## Akkermansia muciniphila dapF – Diaminopimelate epimerase [B2ULA2]

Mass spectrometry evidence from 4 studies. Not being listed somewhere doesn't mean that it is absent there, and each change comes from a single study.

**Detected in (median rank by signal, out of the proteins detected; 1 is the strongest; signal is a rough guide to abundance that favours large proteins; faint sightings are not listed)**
• cultured cells | #510 of 1300 (3 studies, 220 to 520)

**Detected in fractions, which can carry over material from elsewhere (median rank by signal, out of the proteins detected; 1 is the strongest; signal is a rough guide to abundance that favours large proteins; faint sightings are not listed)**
• cultured cells, EV-free supernatant | #210 of 1000 (1 study)

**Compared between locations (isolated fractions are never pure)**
• secreted fractions of Akkermansia muciniphila culture medium; extracellular vesicles vs EV-free supernatant: 74× lower (n=3)